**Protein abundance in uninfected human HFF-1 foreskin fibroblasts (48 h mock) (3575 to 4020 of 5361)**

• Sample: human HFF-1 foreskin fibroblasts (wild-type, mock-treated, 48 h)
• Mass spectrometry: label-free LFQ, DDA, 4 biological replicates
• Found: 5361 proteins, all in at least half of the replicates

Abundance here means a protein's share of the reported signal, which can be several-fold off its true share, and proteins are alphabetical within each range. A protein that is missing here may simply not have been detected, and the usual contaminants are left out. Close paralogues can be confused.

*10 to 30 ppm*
Alpha-aminoadipic semialdehyde synthase, mitochondrial (AASS) [Q9UDR5]; Active breakpoint cluster region-related protein (ABR) [Q12979]; BRISC complex subunit Abraxas 2 (ABRAXAS2) [Q15018]; Arf-GAP with coiled-coil, ANK repeat and PH domain-containing protein 2 (ACAP2) [Q15057]; Malonate--CoA ligase ACSF3, mitochondrial (ACSF3) [Q4G176]; Aminoacylase-1 (ACY1) [Q03154]; Adenosine deaminase (ADA) [P00813]; Adenylate cyclase type 9 (ADCY9) [O60503]; 2-aminoethanethiol dioxygenase (ADO) [Q96SZ5].
Protein argonaute-1 (AGO1) [Q9UL18]; RNA demethylase ALKBH5 (ALKBH5) [Q6P6C2]; Anthrax toxin receptor 2 (ANTXR2) [P58335]; DNA dC->dU-editing enzyme APOBEC-3C (APOBEC3C) [Q9NRW3]; Arginine and glutamate-rich protein 1 (ARGLU1) [Q9NWB6]; Rho GTPase-activating protein 10 (ARHGAP10) [A1A4S6]; AT-rich interactive domain-containing protein 5B (ARID5B) [Q14865]; Armadillo repeat-containing protein 1 (ARMC1) [Q9NVT9]; Armadillo-like helical domain-containing protein 3 (ARMH3) [Q5T2E6].
cAMP-regulated phosphoprotein 19 (ARPP19) [P56211]; Tether containing UBX domain for GLUT4 (ASPSCR1) [Q9BZE9]; Autophagy protein 5 (ATG5) [Q9H1Y0]; Plasma membrane calcium-transporting ATPase 3 (ATP2B3) [Q16720]; V-type proton ATPase 116 kDa subunit a 2 (ATP6V0A2) [Q9Y487]; Transcriptional regulator ATRX (ATRX) [P46100]; Galactosylgalactosylxylosylprotein 3-beta-glucuronosyltransferase 3 (B3GAT3) [O94766]; Beta-1,3-glucosyltransferase (B3GLCT) [Q6Y288]; Bcl2-associated agonist of cell death (BAD) [Q92934].
BAR/IMD domain-containing adapter protein 2 (BAIAP2) [Q9UQB8]; Bromodomain adjacent to zinc finger domain protein 1A (BAZ1A) [Q9NRL2]; Branched-chain-amino-acid aminotransferase, cytosolic (BCAT1) [P54687]; Breakpoint cluster region protein (BCR) [P11274]; Dehydrogenase/reductase SDR family member 6 (BDH2) [Q9BUT1]; BCL2/adenovirus E1B 19 kDa protein-interacting protein 3-like (BNIP3L) [O60238]; Bromodomain-containing protein 2 (BRD2) [P25440]; BRI3-binding protein (BRI3BP) [Q8WY22]; Ester hydrolase C11orf54 (C11orf54) [Q9H0W9].
Ashwin (C2orf49) [Q9BVC5]; UPF0669 protein C6orf120 (C6orf120) [Q7Z4R8]; Calmodulin-regulated spectrin-associated protein 2 (CAMSAP2) [Q08AD1]; Caspase-1 (CASP1) [P29466]; Caspase-4 (CASP4) [P49662]; Mitochondrial potassium channel (CCDC51) [Q96ER9]; Copper chaperone for superoxide dismutase (CCS) [O14618]; Vacuolar fusion protein CCZ1 homolog (CCZ1/CCZ1B) [P86791]; Cdc42 effector protein 2 (CDC42EP2) [O14613].
Cyclin-dependent kinase 6 (CDK6) [Q00534]; Cyclin-dependent kinase 7 (CDK7) [P50613]; Major centromere autoantigen B (CENPB) [P07199]; Centrin-2 (CETN2) [P41208]; Chromodomain-helicase-DNA-binding protein 1-like (CHD1L) [Q86WJ1]; Chromodomain-helicase-DNA-binding protein 2 (CHD2) [O14647]; Charged multivesicular body protein 3 (CHMP3) [Q9Y3E7]; Charged multivesicular body protein 7 (CHMP7) [Q8WUX9]; Chondroitin sulfate glucuronyltransferase (CHPF2) [Q9P2E5].
Muscarinic acetylcholine receptor M2 (CHRM2) [P08172]; Protein CIP2A (CIP2A) [Q8TCG1]; C-type lectin domain family 11 member A (CLEC11A) [Q9Y240]; Bis(monoacylglycero)phosphate synthase CLN5 (CLN5) [O75503]; CCR4-NOT transcription complex subunit 11 (CNOT11) [Q9UKZ1]; CCR4-NOT transcription complex subunit 7 (CNOT7) [Q9UIV1]; CB1 cannabinoid receptor-interacting protein 1 (CNRIP1) [Q96F85]; COMM domain-containing protein 1 (COMMD1) [Q8N668]; COMM domain-containing protein 7 (COMMD7) [Q86VX2].
Ubiquinone biosynthesis monooxygenase COQ6, mitochondrial (COQ6) [Q9Y2Z9]; Cytochrome c oxidase subunit 6B1 (COX6B1) [P14854]; Protein disulfide isomerase CRELD2 (CRELD2) [Q6UXH1]; Peroxisomal carnitine O-octanoyltransferase (CROT) [Q9UKG9]; Casein kinase I isoform delta (CSNK1D) [P48730]; Transcriptional repressor CTCF (CTCF) [P49711]; Homeobox protein cut-like 1 (CUX1) [P39880]; CWF19-like protein 1 (CWF19L1) [Q69YN2]; DDB1- and CUL4-associated factor 7 (DCAF7) [P61962].
Decorin (DCN) [P07585]; Protein DDI1 homolog 2 (DDI2) [Q5TDH0]; DENN domain-containing protein 2B (DENND2B) [P78524]; Dehydrogenase/reductase SDR family member 1 (DHRS1) [Q96LJ7]; Probable ATP-dependent RNA helicase DHX37 (DHX37) [Q8IY37]; Putative ATP-dependent RNA helicase DHX57 (DHX57) [Q6P158]; Protein diaphanous homolog 3 (DIAPH3) [Q9NSV4]; Disks large-associated protein 4 (DLGAP4) [Q9Y2H0]; DnaJ homolog subfamily C member 2 (DNAJC2) [Q99543].
5-hydroxymethyl-dUMP N-hydrolase (DNPH1) [O43598]; Dedicator of cytokinesis protein 11 (DOCK11) [Q5JSL3]; D-aminoacyl-tRNA deacylase 1 (DTD1) [Q8TEA8]; E3 ubiquitin-protein ligase DTX3L (DTX3L) [Q8TDB6]; Nondiscriminating glutamyl-tRNA synthetase EARS2, mitochondrial (EARS2) [Q5JPH6]; Evolutionarily conserved signaling intermediate in Toll pathway, mitochondrial (ECSIT) [Q9BQ95]; ER degradation-enhancing alpha-mannosidase-like protein 3 (EDEM3) [Q9BZQ6]; Polycomb protein EED (EED) [O75530]; Protein EFR3 homolog A (EFR3A) [Q14156].
ELMO domain-containing protein 2 (ELMOD2) [Q8IZ81]; Elongator complex protein 2 (ELP2) [Q6IA86]; Elongator complex protein 3 (ELP3) [Q9H9T3]; ER membrane protein complex subunit 4 (EMC4) [Q5J8M3]; ER membrane protein complex subunit 8 (EMC8) [O43402]; Ephrin type-A receptor 4 (EPHA4) [P54764]; Epidermal growth factor receptor kinase substrate 8-like protein 2 (EPS8L2) [Q9H6S3]; General transcription and DNA repair factor IIH helicase subunit XPD (ERCC2) [P18074]; Nuclease EXOG, mitochondrial (EXOG) [Q9Y2C4].
Exosome complex component RRP46 (EXOSC5) [Q9NQT4]; Exosome complex component RRP45 (EXOSC9) [Q06265]; Exostosin-like 3 (EXTL3) [O43909]; Fatty acid-binding protein, heart (FABP3) [P05413]; FAS-associated death domain protein (FADD) [Q13158]; Protein FAM107B (FAM107B) [Q9H098]; Protein FAM177A1 (FAM177A1) [Q8N128]; Glycosaminoglycan xylosylkinase (FAM20B) [O75063]; FAST kinase domain-containing protein 2, mitochondrial (FASTKD2) [Q9NYY8].
Peptidyl-prolyl cis-trans isomerase FKBP14 (FKBP14) [Q9NWM8]; Vascular endothelial growth factor receptor 1 (FLT1) [P17948]; FLYWCH family member 2 (FLYWCH2) [Q96CP2]; Formin-binding protein 1 (FNBP1) [Q96RU3]; Forkhead box protein K2 (FOXK2) [Q01167]; Plasma alpha-L-fucosidase (FUCA2) [Q9BTY2]; Frizzled-7 (FZD7) [O75084]; Polypeptide N-acetylgalactosaminyltransferase 1 (GALNT1) [Q10472]; Polypeptide N-acetylgalactosaminyltransferase 6 (GALNT6) [Q8NCL4].
Growth arrest-specific protein 6 (GAS6) [Q14393]; Golgi to ER traffic protein 4 homolog (GET4) [Q7L5D6]; Glutathione hydrolase 5 proenzyme (GGT5) [P36269]; Glutathione hydrolase 7 (GGT7) [Q9UJ14]; Glucose-induced degradation protein 8 homolog (GID8) [Q9NWU2]; Alpha-galactosidase A (GLA) [P06280]; Glutamine synthetase (GLUL) [P15104]; Dihydroxyacetone phosphate acyltransferase (GNPAT) [O15228]; Glucosamine-6-phosphate deaminase 2 (GNPDA2) [Q8TDQ7].
Golgi membrane protein 1 (GOLM1) [Q8NBJ4]; G patch domain-containing protein 8 (GPATCH8) [Q9UKJ3]; Gasdermin-D (GSDMD) [P57764]; Glycogen synthase kinase-3 alpha (GSK3A) [P49840]; Glutathione S-transferase theta-1 (GSTT1) [P30711]; General transcription factor IIE subunit 1 (GTF2E1) [P29083]; General transcription factor 3C polypeptide 4 (GTF3C4) [Q9UKN8]; GTP-binding protein 10 (GTPBP10) [A4D1E9]; Intracellular hyaluronan-binding protein 4 (HABP4) [Q5JVS0].
2-hydroxyacyl-CoA lyase 1 (HACL1) [Q9UJ83]; Histidine--tRNA ligase, mitochondrial (HARS2) [P49590]; Holocytochrome c-type synthase (HCCS) [P53701]; Histone deacetylase 1 (HDAC1) [Q13547]; HEAT repeat-containing protein 5B (HEATR5B) [Q9P2D3]; E3 ubiquitin-protein ligase HERC2 (HERC2) [O95714]; Protein HGH1 homolog (HGH1) [Q9BTY7]; High mobility group protein 20A (HMG20A) [Q9NP66]; Hydroxymethylglutaryl-CoA synthase, cytoplasmic (HMGCS1) [Q01581].
HCLS1-binding protein 3 (HS1BP3) [Q53T59]; Heparan sulfate 2-O-sulfotransferase 1 (HS2ST1) [Q7LGA3]; Inactive hydroxysteroid dehydrogenase-like protein 1 (HSDL1) [Q3SXM5]; Protein HTATIP2 (HTATIP2) [Q9BUP3]; Intraflagellar transport protein 27 homolog (IFT27) [Q9BW83]; Immunoglobulin superfamily member 8 (IGSF8) [Q969P0]; Inositol polyphosphate 4-phosphatase type II (INPP4B) [O15327]; Integrator complex subunit 11 (INTS11) [Q5TA45]; Integrator complex subunit 4 (INTS4) [Q96HW7].
Pre-mRNA-splicing factor ISY1 homolog (ISY1) [Q9ULR0]; Integral membrane protein 2C (ITM2C) [Q9NQX7]; Intersectin-2 (ITSN2) [Q9NZM3]; Histone acetyltransferase KAT7 (KAT7) [O95251]; BTB/POZ domain-containing protein KCTD12 (KCTD12) [Q96CX2]; Lysine-specific demethylase 2A (KDM2A) [Q9Y2K7]; Uncharacterized protein KIAA2013 (KIAA2013) [Q8IYS2]; Kinase D-interacting substrate of 220 kDa (KIDINS220) [Q9ULH0]; Kinesin-like protein KIF13A (KIF13A) [Q9H1H9].
Kin of IRRE-like protein 1 (KIRREL1) [Q96J84]; Kinesin light chain 4 (KLC4) [Q9NSK0]; Protein KRI1 homolog (KRI1) [Q8N9T8]; Ragulator complex protein LAMTOR4 (LAMTOR4) [Q0VGL1]; Galectin-3-binding protein (LGALS3BP) [Q08380]; Galectin-8 (LGALS8) [O00214]; Leupaxin (LPXN) [O60711]; DISP complex protein LRCH3 (LRCH3) [Q96II8]; Low-density lipoprotein receptor-related protein 10 (LRP10) [Q7Z4F1].
Leucine-rich repeat-containing protein 41 (LRRC41) [Q15345]; Leucine-rich repeat-containing protein 57 (LRRC57) [Q8N9N7]; Volume-regulated anion channel subunit LRRC8C (LRRC8C) [Q8TDW0]; Protein LSM14 homolog B (LSM14B) [Q9BX40]; Latent-transforming growth factor beta-binding protein 1 (LTBP1) [Q14766]; Leucine zipper transcription factor-like protein 1 (LZTFL1) [Q9NQ48]; Protein MAK16 homolog (MAK16) [Q9BXY0]; Mannosyl-oligosaccharide 1,2-alpha-mannosidase IB (MAN1A2) [O60476]; Midasin (MDN1) [Q9NU22].
Mediator of RNA polymerase II transcription subunit 17 (MED17) [Q9NVC6]; RNA N(6)-adenosine-methyltransferase METTL16 (METTL16) [Q86W50]; N(6)-adenosine-methyltransferase catalytic subunit METTL3 (METTL3) [Q86U44]; Protein MGARP (MGARP) [Q8TDB4]; E3 ubiquitin-protein ligase Midline-1 (MID1) [O15344]; CDK-activating kinase assembly factor MAT1 (MNAT1) [P51948]; MORC family CW-type zinc finger protein 3 (MORC3) [Q14149]; DNA-3-methyladenine glycosylase (MPG) [P29372]; Mitochondrial inner membrane protein Mpv17 (MPV17) [P39210].
Ras-related protein M-Ras (MRAS) [O14807]; Large ribosomal subunit protein uL23m (MRPL23) [Q16540]; Large ribosomal subunit protein mL55 (MRPL55) [Q7Z7F7]; Small ribosomal subunit protein uS10m (MRPS10) [P82664]; Small ribosomal subunit protein uS11m (MRPS11) [P82912]; Small ribosomal subunit protein bS16m (MRPS16) [Q9Y3D3]; Small ribosomal subunit protein uS17m (MRPS17) [Q9Y2R5]; Small ribosomal subunit protein bS1m (MRPS28) [Q9Y2Q9]; Small ribosomal subunit protein bS6m (MRPS6) [P82932].
RNA-binding protein Musashi homolog 2 (MSI2) [Q96DH6]; Protein misato homolog 1 (MSTO1) [Q9BUK6]; NADH-ubiquinone oxidoreductase chain 1 (MT-ND1) [P03886]; Methionine synthase (MTR) [Q99707]; Mitochondrial transcription rescue factor 1 (MTRES1) [Q9P0P8]; Diphosphomevalonate decarboxylase (MVD) [P53602]; Myeloid differentiation primary response protein MyD88 (MYD88) [Q99836]; Myosin light chain 6B (MYL6B) [P14649]; Mitotic-spindle organizing protein 2B (MZT2B) [Q6NZ67].
NAD kinase 2, mitochondrial (NADK2) [Q4G0N4]; Probable N-acetyltransferase 14 (NAT14) [Q8WUY8]; Nibrin (NBN) [O60934]; Nuclear cap-binding protein subunit 2 (NCBP2) [P52298]; Nuclear cap-binding protein subunit 3 (NCBP3) [Q53F19]; Nucleoporin NDC1 (NDC1) [Q9BTX1]; NADH dehydrogenase [ubiquinone] 1 alpha subcomplex assembly factor 3 (NDUFAF3) [Q9BU61]; Negative elongation factor C/D (NELFCD) [Q8IXH7]; Nuclear transcription factor Y subunit gamma (NFYC) [Q13952].
Deaminated glutathione amidase (NIT1) [Q86X76]; NF-kappa-B-repressing factor (NKRF) [O15226]; Nucleoside diphosphate kinase, mitochondrial (NME4) [O00746]; Ribosome biogenesis protein NOP53 (NOP53) [Q9NZM5]; Cytosolic Fe-S cluster assembly factor NUBP1 (NUBP1) [P53384]; NudC domain-containing protein 2 (NUDCD2) [Q8WVJ2]; ADP-ribose pyrophosphatase, mitochondrial (NUDT9) [Q9BW91]; Kinetochore protein Nuf2 (NUF2) [Q9BZD4]; Nucleoporin Nup37 (NUP37) [Q8NFH4].
Protein odr-4 homolog (ODR4) [Q5SWX8]; ORM1-like protein 3 (ORMDL3) [Q8N138]; Oxysterol-binding protein-related protein 11 (OSBPL11) [Q9BXB4]; Prolyl 3-hydroxylase 2 (P3H2) [Q8IVL5]; Protein kinase C and casein kinase substrate in neurons protein 3 (PACSIN3) [Q9UKS6]; p21-activated protein kinase-interacting protein 1 (PAK1IP1) [Q9NWT1]; Protein PALS1 (PALS1) [Q8N3R9]; Peptidyl-glycine alpha-amidating monooxygenase (PAM) [P19021]; Pannexin-1 (PANX1) [Q96RD7].
Protein mono-ADP-ribosyltransferase PARP9 (PARP9) [Q8IXQ6]; [Pyruvate dehydrogenase (acetyl-transferring)] kinase isozyme 1, mitochondrial (PDK1) [Q15118]; 3-phosphoinositide-dependent protein kinase 1 (PDPK1/PDPK2P) [O15530]; Glucose 1,6-bisphosphate synthase (PGM2L1) [Q6PCE3]; Phosphatidylinositol 4-kinase beta (PI4KB) [Q9UBF8]; GPI ethanolamine phosphate transferase 2, catalytic subunit (PIGG) [Q5H8A4]; PIH1 domain-containing protein 1 (PIH1D1) [Q9NWS0]; Phosphatidylinositol 5-phosphate 4-kinase type-2 gamma (PIP4K2C) [Q8TBX8]; Pleckstrin homology domain-containing family A member 6 (PLEKHA6) [Q9Y2H5].
Perilipin-2 (PLIN2) [Q99541]; Plexin-D1 (PLXND1) [Q9Y4D7]; Phosphomannomutase 1 (PMM1) [Q92871]; DNA polymerase delta subunit 2 (POLD2) [P49005]; DNA polymerase epsilon subunit 3 (POLE3) [Q9NRF9]; DNA-directed RNA polymerase I subunit RPA49 (POLR1E) [Q9GZS1]; DNA-directed RNA polymerase II subunit RPB7 (POLR2G) [P62487]; Periostin (POSTN) [Q15063]; POTE ankyrin domain family member E (POTEE/POTEF) [Q6S8J3].
Inositol hexakisphosphate and diphosphoinositol-pentakisphosphate kinase 2 (PPIP5K2) [O43314]; Protein phosphatase 1A (PPM1A) [P35813]; Proline-rich protein PRCC (PRCC) [Q92733]; Protein kinase C iota type (PRKCI) [P41743]; Endothelial protein C receptor (PROCR) [Q9UNN8]; Ribose-phosphate pyrophosphokinase 2 (PRPS2) [P11908]; Proline-rich protein 14 (PRR14) [Q9BWN1]; Pregnancy-specific beta-1-glycoprotein 5 (PSG5) [Q15238]; 26S proteasome non-ATPase regulatory subunit 10 (PSMD10) [O75832].
PSME3-interacting protein (PSME3IP1) [Q9GZU8]; Prostaglandin G/H synthase 2 (PTGS2) [P35354]; Tyrosine-protein phosphatase non-receptor type 14 (PTPN14) [Q15678]; Tyrosine-protein phosphatase non-receptor type 9 (PTPN9) [P43378]; Receptor-type tyrosine-protein phosphatase F (PTPRF) [P10586]; Pentraxin-related protein PTX3 (PTX3) [P26022]; Transcriptional regulator protein Pur-beta (PURB) [Q96QR8]; Glutaminyl-peptide cyclotransferase-like protein (QPCTL) [Q9NXS2]; Nicotinate-nucleotide pyrophosphorylase [carboxylating] (QPRT) [Q15274].
Sulfhydryl oxidase 1 (QSOX1) [O00391]; Ras-related protein Rab-12 (RAB12) [Q6IQ22]; Ras-related protein Rab-31 (RAB31) [Q13636]; Ras-related protein Rab-43 (RAB43) [Q86YS6]; Rab5 GDP/GTP exchange factor (RABGEF1) [Q9UJ41]; Ras-associated and pleckstrin homology domains-containing protein 1 (RAPH1) [Q70E73]; Probable arginine--tRNA ligase, mitochondrial (RARS2) [Q5T160]; Ras GTPase-activating protein 3 (RASA3) [Q14644]; Ras GTPase-activating protein nGAP (RASAL2) [Q9UJF2].
Retinoblastoma-binding protein 5 (RBBP5) [Q15291]; E3 ubiquitin-protein ligase RBBP6 (RBBP6) [Q7Z6E9]; RanBP-type and C3HC4-type zinc finger-containing protein 1 (RBCK1) [Q9BYM8]; Receptor expression-enhancing protein 4 (REEP4) [Q9H6H4]; Replication factor C subunit 1 (RFC1) [P35251]; Refilin-B (RFLNB) [Q8N5W9]; Man(5)GlcNAc(2)-PP-dolichol translocation protein RFT1 (RFT1) [Q96AA3]; Rho-related BTB domain-containing protein 3 (RHOBTB3) [O94955]; Mitochondrial Rho GTPase 1 (RHOT1) [Q8IXI2].
Rapamycin-insensitive companion of mTOR (RICTOR) [Q6R327]; Roundabout homolog 1 (ROBO1) [Q9Y6N7]; RNA polymerase II-associated protein 1 (RPAP1) [Q9BWH6]; Ribulose-phosphate 3-epimerase (RPE/RPEL1) [Q96AT9]; Ribosomal protein eL22-like (RPL22L1) [Q6P5R6]; Ribonuclease P protein subunit p40 (RPP40) [O75818]; Regulation of nuclear pre-mRNA domain-containing protein 1A (RPRD1A) [Q96P16]; Ribosomal protein S6 kinase alpha-4 (RPS6KA4) [O75676]; RRP15-like protein (RRP15) [Q9Y3B9].
Replication termination factor 2 (RTF2) [Q9BY42]; Reticulon-1 (RTN1) [Q16799]; RWD domain-containing protein 1 (RWDD1) [Q9H446]; Protein Smaug homolog 2 (SAMD4B) [Q5PRF9]; SAP30-binding protein (SAP30BP) [Q9UHR5]; SAM and SH3 domain-containing protein 1 (SASH1) [O94885]; Protein SCAF11 (SCAF11) [Q99590]; Secretory carrier-associated membrane protein 4 (SCAMP4) [Q969E2]; Thioredoxin reductase-like selenoprotein T (SELENOT) [P62341].
SH3KBP1-binding protein 1 (SHKBP1) [Q8TBC3]; Protein Shroom3 (SHROOM3) [Q8TF72]; ADP/ATP translocase 1 (SLC25A4) [P12235]; Long-chain fatty acid transport protein 4 (SLC27A4) [Q6P1M0]; Proton-coupled zinc antiporter SLC30A9, mitochondrial (SLC30A9) [Q6PML9]; High affinity cationic amino acid transporter 1 (SLC7A1) [P30825]; Sodium/calcium exchanger 1 (SLC8A1) [P32418]; SWI/SNF-related matrix-associated actin-dependent regulator of chromatin subfamily B member 1 (SMARCB1) [Q12824]; SNARE-associated protein Snapin (SNAPIN) [O95295].
Vacuolar-sorting protein SNF8 (SNF8) [Q96H20]; Sorting nexin-33 (SNX33) [Q8WV41]; Spermatogenesis-associated serine-rich protein 2 (SPATS2) [Q86XZ4]; Kinetochore protein Spc25 (SPC25) [Q9HBM1]; Maspardin (SPG21) [Q9NZD8]; Mitochondrial inner membrane m-AAA protease component paraplegin (SPG7) [Q9UQ90]; RNA polymerase II subunit A C-terminal domain phosphatase SSU72 (SSU72) [Q9NP77]; Signal transducer and activator of transcription 5B (STAT5B) [P51692]; Double-stranded RNA-binding protein Staufen homolog 2 (STAU2) [Q9NUL3].
Polycomb protein SUZ12 (SUZ12) [Q15022]; Pre-mRNA-splicing factor SYF2 (SYF2) [O95926]; Synaptogyrin-2 (SYNGR2) [O43760]; Serine/threonine-protein kinase TAO3 (TAOK3) [Q9H2K8]; Protein TASOR (TASOR) [Q9UK61]; T-complex protein 11-like protein 1 (TCP11L1) [Q9NUJ3]; Telomere length regulation protein TEL2 homolog (TELO2) [Q9Y4R8]; Dimethyladenosine transferase 2, mitochondrial (TFB2M) [Q9H5Q4]; Thrombospondin-2 (THBS2) [P35442].
THO complex subunit 3 (THOC3) [Q96J01]; THO complex subunit 5 (THOC5) [Q13769]; THO complex subunit 7 (THOC7) [Q6I9Y2]; tRNA (guanine(6)-N(2))-methyltransferase THUMP3 (THUMPD3) [Q9BV44]; Mitochondrial import inner membrane translocase subunit Tim22 (TIMM22) [Q9Y584]; Transducin-like enhancer protein 4 (TLE4) [Q04727]; Transmembrane protein 131 (TMEM131) [Q92545]; Transmembrane protein 65 (TMEM65) [Q6PI78]; Sigma intracellular receptor 2 (TMEM97) [Q5BJF2].
Tensin-2 (TNS2) [Q63HR2]; Mitochondrial import receptor subunit TOM5 homolog (TOMM5) [Q8N4H5]; EKC/KEOPS complex subunit TP53RK (TP53RK) [Q96S44]; EKC/KEOPS complex subunit TPRKB (TPRKB) [Q9Y3C4]; Tumor necrosis factor receptor type 1-associated DEATH domain protein (TRADD) [Q15628]; Trafficking protein particle complex subunit 1 (TRAPPC1) [Q9Y5R8]; Trafficking protein particle complex subunit 11 (TRAPPC11) [Q7Z392]; Trafficking protein particle complex subunit 12 (TRAPPC12) [Q8WVT3]; Trafficking protein particle complex subunit 4 (TRAPPC4) [Q9Y296].
Trafficking protein particle complex subunit 8 (TRAPPC8) [Q9Y2L5]; E3 ubiquitin-protein ligase TRIM33 (TRIM33) [Q9UPN9]; Tripartite motif-containing protein 5 (TRIM5) [Q9C035]; E3 ubiquitin-protein ligase TRIM56 (TRIM56) [Q9BRZ2]; tRNA (guanine(26)-N(2))-dimethyltransferase (TRMT1) [Q9NXH9]; tRNA (adenine(58)-N(1))-methyltransferase catalytic subunit TRMT61A (TRMT61A) [Q96FX7]; TSC22 domain family protein 4 (TSC22D4) [Q9Y3Q8]; Tetratricopeptide repeat protein 17 (TTC17) [Q96AE7]; Tubulin alpha-4A chain (TUBA4A) [P68366].
Thioredoxin, mitochondrial (TXN2) [Q99757]; Thioredoxin domain-containing protein 9 (TXNDC9) [O14530]; UDP-N-acetylhexosamine pyrophosphorylase-like protein 1 (UAP1L1) [Q3KQV9]; Ubiquitin-associated and SH3 domain-containing protein B (UBASH3B) [Q8TF42]; Ubiquilin-4 (UBQLN4) [Q9NRR5]; Vesicle transport protein USE1 (USE1) [Q9NZ43]; Ubiquitin carboxyl-terminal hydrolase 4 (USP4) [Q13107]; Probable U3 small nucleolar RNA-associated protein 11 (UTP11) [Q9Y3A2]; Synaptic vesicle membrane protein VAT-1 homolog-like (VAT1L) [Q9HCJ6].
Vacuolar ATPase assembly integral membrane protein VMA21 (VMA21) [Q3ZAQ7]; Vacuolar protein sorting-associated protein 26C (VPS26C) [O14972]; Vacuolar protein sorting-associated protein 41 homolog (VPS41) [P49754]; WW domain-containing adapter protein with coiled-coil (WAC) [Q9BTA9]; WD repeat-containing protein 13 (WDR13) [Q9H1Z4]; pre-mRNA 3' end processing protein WDR33 (WDR33) [Q9C0J8]; Pre-mRNA-splicing regulator WTAP (WTAP) [Q15007]; Exportin-4 (XPO4) [Q9C0E2]; 3'-5' RNA helicase YTHDC2 (YTHDC2) [Q9H6S0].
Zinc finger CCCH domain-containing protein 13 (ZC3H13) [Q5T200]; Zinc finger CCCH domain-containing protein 18 (ZC3H18) [Q86VM9]; Palmitoyltransferase ZDHHC5 (ZDHHC5) [Q9C0B5]; mRNA decay activator protein ZFP36L2 (ZFP36L2) [P47974]; Zinc finger MYM-type protein 4 (ZMYM4) [Q5VZL5]; NFX1-type zinc finger-containing protein 1 (ZNFX1) [Q9P2E3].

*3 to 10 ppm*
ATP-binding cassette sub-family B member 10, mitochondrial (ABCB10) [Q9NRK6]; Type-1 angiotensin II receptor-associated protein (AGTRAP) [Q6RW13]; Anaphase-promoting complex subunit 1 (ANAPC1) [Q9H1A4]; Mitochondrial chaperone BCS1 (BCS1L) [Q9Y276]; Nucleosome-remodeling factor subunit BPTF (BPTF) [Q12830]; BSD domain-containing protein 1 (BSDC1) [Q9NW68]; Glycoprotein-N-acetylgalactosamine 3-beta-galactosyltransferase 1 (C1GALT1) [Q9NS00]; E3 ubiquitin-protein ligase CBL (CBL) [P22681]; Cyclin-dependent kinase 17 (CDK17) [Q00537]; Inhibitor of nuclear factor kappa-B kinase subunit alpha (CHUK) [O15111]; Spliceosome-associated protein CWC27 homolog (CWC27) [Q6UX04]; Cytohesin-3 (CYTH3) [O43739]; Dedicator of cytokinesis protein 6 (DOCK6) [Q96HP0]; EARP and GARP complex-interacting protein 1 (EIPR1) [Q53HC9]; General transcription and DNA repair factor IIH helicase/translocase subunit XPB (ERCC3) [P19447]; F-box only protein 22 (FBXO22) [Q8NEZ5]; F-box only protein 6 (FBXO6) [Q9NRD1]; ADP-ribosylation factor-binding protein GGA1 (GGA1) [Q9UJY5]; Glucocorticoid modulatory element-binding protein 1 (GMEB1) [Q9Y692]; Low-density lipoprotein receptor (LDLR) [P01130]; Beta-mannosidase (MANBA) [O00462]; MAP/microtubule affinity-regulating kinase 3 (MARK3) [P27448]; Mediator of RNA polymerase II transcription subunit 12 (MED12) [Q93074]; Mediator of RNA polymerase II transcription subunit 24 (MED24) [O75448]; rRNA methyltransferase 1, mitochondrial (MRM1) [Q6IN84]; Poly(A) RNA polymerase, mitochondrial (MTPAP) [Q9NVV4]; Kinetochore protein NDC80 homolog (NDC80) [O14777].
Nuclear distribution protein nudE homolog 1 (NDE1) [Q9NXR1]; Protein arginine methyltransferase NDUFAF7, mitochondrial (NDUFAF7) [Q7L592]; NADH dehydrogenase [ubiquinone] 1 beta subcomplex subunit 1 (NDUFB1) [O75438]; Nuclear factor of activated T-cells, cytoplasmic 4 (NFATC4) [Q14934]; Nipped-B-like protein (NIPBL) [Q6KC79]; COUP transcription factor 2 (NR2F2/NR2F1) [P24468]; Myomegalin (PDE4DIP) [Q5VU43]; Phosphatidylinositol 3-kinase regulatory subunit beta (PIK3R2) [O00459]; Plasminogen receptor (KT) (PLGRKT) [Q9HBL7]; RelA-associated inhibitor (PPP1R13L) [Q8WUF5]; Serine/threonine-protein phosphatase 2B catalytic subunit beta isoform (PPP3CB) [P16298]; Serine/threonine-protein phosphatase 6 regulatory subunit 1 (PPP6R1) [Q9UPN7]; Peroxiredoxin-like 2A (PRXL2A) [Q9BRX8]; Receptor-type tyrosine-protein phosphatase mu (PTPRM) [P28827]; Rab11 family-interacting protein 1 (RAB11FIP1) [Q6WKZ4]; RanBP2-like and GRIP domain-containing protein 3 (RGPD3) [A6NKT7]; Myotubularin-related protein 5 (SBF1) [O95248]; Splicing factor, arginine/serine-rich 19 (SCAF1) [Q9H7N4]; Sedoheptulokinase (SHPK) [Q9UHJ6]; Stromal membrane-associated protein 2 (SMAP2) [Q8WU79]; Signal recognition particle 19 kDa protein (SRP19) [P09132]; Sulfite oxidase, mitochondrial (SUOX) [P51687]; Synemin (SYNM) [O15061]; Alpha-globin transcription factor CP2 (TFCP2) [Q12800]; Transforming growth factor beta-1 proprotein (TGFB1) [P01137]; Transmembrane protein 209 (TMEM209) [Q96SK2]; Tripartite motif-containing protein 26 (TRIM26) [Q12899].
Tetratricopeptide repeat protein 39C (TTC39C) [Q8N584]; Ubiquitin-conjugating enzyme E2 E2 (UBE2E2/UBE2E1/UBE2E3) [Q96LR5]; Ubiquitin-like protein 7 (UBL7) [Q96S82]; Uridine-cytidine kinase 2 (UCK2) [Q9BZX2]; Ubiquitin carboxyl-terminal hydrolase 11 (USP11) [P51784]; Guanine nucleotide exchange factor VAV2 (VAV2) [P52735]; Vacuolar protein sorting-associated protein 8 homolog (VPS8) [Q8N3P4]; Cytoplasmic 60S subunit biogenesis factor ZNF622 (ZNF622) [Q969S3].